Title: fas (Fas (TNF receptor superfamily, member 6)), Danio rerio [A0A8N7UR03]

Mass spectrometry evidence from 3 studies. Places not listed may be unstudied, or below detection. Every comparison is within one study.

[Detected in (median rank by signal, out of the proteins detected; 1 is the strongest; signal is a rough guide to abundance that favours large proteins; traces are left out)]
- gastrointestinal tract [#380 of 1700 (1 study)]
- liver [#3300 of 5200 (1 study)]
- atrium [#3600 of 5300 (1 study)]